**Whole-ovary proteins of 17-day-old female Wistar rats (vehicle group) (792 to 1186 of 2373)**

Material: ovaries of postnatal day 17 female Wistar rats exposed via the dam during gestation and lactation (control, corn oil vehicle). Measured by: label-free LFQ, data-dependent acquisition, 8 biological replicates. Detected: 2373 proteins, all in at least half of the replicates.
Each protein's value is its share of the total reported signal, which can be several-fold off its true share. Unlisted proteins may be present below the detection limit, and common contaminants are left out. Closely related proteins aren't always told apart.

Upf1: 0.017%; Psmc2: 0.017%; Col18a1: 0.017%; Eif3l: 0.017%; Cmpk1: 0.017%; Fga: 0.017%; Rbm8a: 0.017%; Trap1: 0.017%; Ipo4: 0.017%; Vps29: 0.017%; Cpt2: 0.017%; Rbmxrtl/Rbmxl1: 0.017%; Nt5c: 0.016%; Ddx6: 0.016%; Grb14: 0.016%; Nmral1: 0.016%; B2m: 0.016%; Ndufs8: 0.016%; Rpa2: 0.016%; Cops7a: 0.016%; Iqgap2: 0.016%; Dpp3: 0.016%.
Sar1a: 0.016%; Septin11: 0.016%; Nars1: 0.016%; Lta4h: 0.016%; Rpl35: 0.016%; Abce1: 0.016%; Anxa11: 0.016%; Ivd: 0.016%; Lars1: 0.016%; Prkra: 0.016%; Col12a1: 0.016%; Puf60: 0.016%; Usp7: 0.016%; Tyms: 0.016%; Ccar2: 0.015%; Fbln5: 0.015%; Dync1i2: 0.015%; Maoa: 0.015%; Sri: 0.015%; AABR07048397.1: 0.015%; Cavin1: 0.015%; Fubp1: 0.015%.
Uqcrfs1: 0.015%; Aldh1b1: 0.015%; Nmt1: 0.015%; Oat: 0.015%; Capn2: 0.015%; Rpl26: 0.015%; Ctbp1: 0.015%; Gaa: 0.015%; Ranbp2: 0.015%; Mri1: 0.015%; Pgm3: 0.015%; Adprh: 0.015%; Psmd12: 0.015%; Cp: 0.015%; Serpina3n: 0.015%; Dkc1: 0.014%; Sec23b: 0.014%; Aimp2: 0.014%; Nid2: 0.014%; Naca: 0.014%; Adsl: 0.014%; Ndufa11: 0.014%.
Mcm2: 0.014%; Ctbp2: 0.014%; P3h1: 0.014%; Gart: 0.014%; Gusb: 0.014%; Ilf3: 0.014%; H2afy2: 0.014%; Lamc1: 0.014%; Suclg1: 0.014%; Prrc1: 0.014%; Mcm6: 0.014%; Fabp5: 0.014%; Mat2a: 0.014%; Cnpy2: 0.014%; Creg1: 0.014%; Clic4: 0.014%; Cnp: 0.014%; Rsu1: 0.014%; Ewsr1: 0.014%; Tnpo1: 0.013%; Gmfb: 0.013%; H1-0: 0.013%.
Coro1b: 0.013%; Ezr: 0.013%; Ehd1: 0.013%; Rps21: 0.013%; Add3: 0.013%; Aldh16a1: 0.013%; Cox4i1: 0.013%; Cyrib: 0.013%; Cstb: 0.013%; Mars1: 0.013%; Dnmt3a: 0.013%; Fkbp2: 0.013%; Pck2: 0.013%; Alg2: 0.013%; Csrp1: 0.013%; F2: 0.013%; Bsg: 0.013%; Acp1: 0.013%; Dcps: 0.013%; Psmd5: 0.013%; Rcn1: 0.013%; Skic8: 0.013%.
Atox1: 0.013%; Abhd4: 0.012%; St13: 0.012%; Galm: 0.012%; Fam120a: 0.012%; Zp4: 0.012%; Man2a1: 0.012%; Sf3a2: 0.012%; Dpysl3: 0.012%; Pir: 0.012%; Hnrnph2: 0.012%; Col6a6: 0.012%; Capza2: 0.012%; Farsb: 0.012%; Ube2k: 0.012%; Nsfl1c: 0.012%; Fkbp9: 0.012%; Lgals3: 0.012%; Oxct1: 0.012%; Dnm2: 0.012%; Fxr1: 0.012%; Thop1: 0.012%.
Ubap2l: 0.012%; Raver1: 0.012%; Stat5b: 0.012%; Lypla2: 0.012%; Cyb5a: 0.012%; LOC685596: 0.012%; Xrn2: 0.012%; Iars1: 0.012%; Rps27: 0.012%; Pter: 0.012%; Mat2b: 0.012%; Ube2v1: 0.012%; Cops4: 0.012%; Pabpn1: 0.012%; Pitrm1: 0.012%; Ppt1: 0.012%; Map2k1: 0.012%; Ttll12: 0.012%; Apool: 0.012%; Mtrex: 0.012%; Cul4b: 0.012%; Rbm14: 0.012%.
Nop56: 0.012%; Pepd: 0.012%; C4: 0.012%; Hsdl2: 0.012%; Micos10: 0.012%; Serpinf1: 0.011%; Sntb2: 0.011%; Tubb3: 0.011%; Wars1: 0.011%; Cox6c2: 0.011%; Arf5: 0.011%; Bag6: 0.011%; Snrpd2: 0.011%; Tars1: 0.011%; Ctnnb1: 0.011%; Plod3: 0.011%; Tomm70: 0.011%; Dctn2: 0.011%; Pdia5: 0.011%; Pgm2: 0.011%; Cops2: 0.011%; Lpp: 0.011%.
Dhfr: 0.011%; Sf3b5: 0.011%; Dlat: 0.011%; Ckap4: 0.011%; Sfxn3: 0.011%; Arpc3: 0.011%; Man2b1: 0.011%; Nlrp14: 0.011%; Txndc17: 0.011%; Nomo1: 0.011%; Eif2s1: 0.011%; Anxa4: 0.011%; Map2k4: 0.011%; Ddx42: 0.011%; Mdp1: 0.011%; Hdac2: 0.011%; Map4: 0.011%; G3bp2: 0.011%; Snrpg: 0.011%; Glyr1: 0.011%; Tmed9: 0.011%; Serpinf2: 0.011%.
Ptpn11: 0.01%; Gstt1: 0.01%; Cpt1a: 0.01%; Acaa1b/Acaa1a: 0.01%; Ssr1: 0.01%; Eif3j: 0.01%; Parva: 0.01%; Dpy30: 0.01%; Hnrnpul2: 0.01%; Ndufs2: 0.01%; Pafah1b1: 0.01%; Nmt2: 0.01%; Nt5dc2: 0.01%; Ppp3ca/Ppp3cb: 0.01%; Galns: 0.01%; Elob: 0.01%; Stoml2: 0.01%; Lamb1: 0.01%; Pc: 0.01%; Dynll1: 0.01%; Map2k2: 0.01%; Afg2a: 0.01%.
Acox1: 0.01%; Pfkm: 0.01%; Rps28: 0.0099%; Snrpf: 0.0099%; Hsd17b1: 0.0099%; Bzw1: 0.0099%; Smarcc1: 0.0099%; Scfd1: 0.0098%; Psmd6: 0.0098%; Ambp: 0.0097%; Qki: 0.0097%; Pea15: 0.0097%; Etf1: 0.0097%; Cttn: 0.0097%; Hdgfl3: 0.0096%; Atp6v1a: 0.0096%; Ruvbl2: 0.0096%; Scp2: 0.0096%; Anxa3: 0.0096%; Rpl19: 0.0096%; Eml2: 0.0096%; Pdxk: 0.0096%.
Ppa2: 0.0095%; Lama4: 0.0095%; Ppp6c: 0.0095%; Suclg2: 0.0095%; Pak2: 0.0094%; Gcdh: 0.0094%; Rpl37a: 0.0094%; Hspb1: 0.0094%; Cdk1: 0.0094%; Pura: 0.0094%; Snrpa: 0.0093%; Fam98b: 0.0093%; Tpd52l2: 0.0093%; Acadvl: 0.0092%; Ndufa8: 0.0092%; Cops8: 0.0092%; Krt8: 0.0092%; Hspa12b: 0.0092%; Npepl1: 0.0091%; Rpa1: 0.0091%; Pdhb: 0.0091%; Ugdh: 0.0091%.
Gorasp2: 0.0091%; Eef1e1: 0.0091%; Rrm1: 0.0091%; Celf2: 0.009%; Polr2a: 0.009%; Magoh: 0.0089%; Grsf1: 0.0089%; Psmb9: 0.0089%; Aspn: 0.0089%; M0R849: 0.0089%; Mapre2: 0.0089%; Kpna6: 0.0088%; Sccpdh: 0.0088%; Lrpap1: 0.0088%; Ndrg1: 0.0088%; Tmed10: 0.0088%; Nt5c3b: 0.0088%; Ecpas: 0.0088%; Dync1li1: 0.0087%; Ndufb8: 0.0087%; Gatm: 0.0087%; Mylk: 0.0087%.
Idh3a: 0.0087%; Pdcd6ip: 0.0087%; Pin1: 0.0086%; Galt: 0.0086%; Dnmt1: 0.0086%; Actr1a: 0.0086%; Fahd2a: 0.0086%; Smarca5: 0.0086%; Ak1: 0.0086%; Atp6v1b2: 0.0085%; Ssr4: 0.0085%; Snrpa1: 0.0085%; Erap1: 0.0085%; Ppp1ca: 0.0085%; Ddx21: 0.0085%; Eif4a2: 0.0084%; Pmpca: 0.0084%; Lrrc47: 0.0084%; Kdm1a: 0.0084%; Atad3a: 0.0083%; P4ha1: 0.0083%; Canx: 0.0083%.
Tubg1: 0.0083%; Pds5b: 0.0083%; Rpl35a: 0.0083%; Prmt5: 0.0083%; Rps25: 0.0083%; Fis1: 0.0083%; Tmed2: 0.0082%; Rprd1b: 0.0082%; Mta2: 0.0082%; Clns1a: 0.0082%; Ide: 0.0082%; Aldh3a2: 0.0082%; Camk2d: 0.0082%; Clint1: 0.0081%; Bpnt1: 0.0081%; Rpl34: 0.0081%; Qdpr: 0.0081%; Mthfd1l: 0.0081%; Crtap: 0.0081%; Sec23ip: 0.0081%; Fam114a1: 0.0081%; Get3: 0.0081%.
Atxn10: 0.0081%; Eif4b: 0.008%; Cul4a: 0.008%; Pdha1: 0.008%; Carhsp1: 0.008%; Cacybp: 0.008%; Psip1: 0.008%; Mesd: 0.008%; Nucb1: 0.0079%; Mvp: 0.0079%; Capg: 0.0079%; Hsd17b12: 0.0079%; Ndufa13: 0.0079%; Lsm8: 0.0079%; Lman1: 0.0079%; Pcolce: 0.0079%; Kpna4: 0.0079%; Apmap: 0.0079%; Lancl2: 0.0078%; Arfip1: 0.0078%; Ndufc2: 0.0078%; Nup93: 0.0078%.
Serpine2: 0.0078%; Afm: 0.0078%; Polr2b: 0.0078%; Erlin2: 0.0078%; Hspa1b/Hspa1a: 0.0078%; Smu1: 0.0077%; Mtx2: 0.0077%; Fdps: 0.0077%; Gpx1: 0.0077%; Cops5: 0.0077%; Foxl2: 0.0076%; Srsf10: 0.0076%; Swi5: 0.0076%; Hnrnph3: 0.0076%; Nfic: 0.0076%; Mapk1: 0.0076%; Stk24: 0.0076%; Asph: 0.0076%; Lancl1: 0.0075%; Eloc: 0.0075%; Myef2: 0.0075%; Idh3B: 0.0075%.
Arl3: 0.0074%; Myh9: 0.0074%; Smarcc2: 0.0074%; Sec24d: 0.0074%; Elp1: 0.0074%; Cfi: 0.0074%; Ap2a1: 0.0074%; Slc25a30: 0.0073%; Sec22b: 0.0073%; Actg2: 0.0073%; Anp32e: 0.0073%; Sec24b: 0.0073%; Sap18: 0.0073%; Usp9x: 0.0072%; Ddx18: 0.0072%; Crk: 0.0072%; Slc25a12: 0.0072%; Sec24c: 0.0071%; Prpf31: 0.0071%; Arfgap2: 0.0071%; Minpp1: 0.0071%.